Neurospora crassa NCU01171 (DNA replication licensing factor MCM5) [Q1K862]

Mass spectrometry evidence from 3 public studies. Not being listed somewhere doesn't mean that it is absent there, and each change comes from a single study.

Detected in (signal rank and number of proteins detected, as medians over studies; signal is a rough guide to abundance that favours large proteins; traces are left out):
mycelium  no. 1400 of 3600 (1 study)
conidia  no. 1500 of 3600 (1 study)
cultured cells  no. 1600 of 3200 (2 studies, 1400 to 1700)